## NAE 19:1

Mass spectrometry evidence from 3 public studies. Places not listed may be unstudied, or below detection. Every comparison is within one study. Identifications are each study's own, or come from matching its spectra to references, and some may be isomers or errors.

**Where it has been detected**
• feces (Mus musculus) — 1 study
• lung (Mus musculus) — 1 study
• liver (Mus musculus) — 1 study
• brain (Mus musculus) — 1 study

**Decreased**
• serum of adult mice | whole-body Gclc knockout vs wild type, both tamoxifen-treated | 2x (n=4)